DUF1394 domain-containing protein (FAM49A) in Gallus gallus [A0A1D5PZI5]

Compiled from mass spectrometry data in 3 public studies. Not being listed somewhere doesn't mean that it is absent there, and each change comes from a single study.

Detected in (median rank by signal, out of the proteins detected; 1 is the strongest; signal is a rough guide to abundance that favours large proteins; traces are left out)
* chondrogenic micromass culture [rank 1300 of 5900 (1 study)]
* midbrain [rank 3200 of 5800 (1 study)]

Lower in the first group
* chondrogenic micromass cultures from chicken embryonic limb bud chondroprogenitor cells; day 15 vs day 1 of chondrogenic culture: 3.7x (n=3)
* chondrogenic micromass cultures from chicken embryonic limb bud chondroprogenitor cells; day 6 vs day 1 of chondrogenic culture: 2.4x (n=3)

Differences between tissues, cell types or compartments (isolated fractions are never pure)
* Gallus gallus embryo cells; migrasomes (trypsin) vs cell body: 1.5x higher (n=2)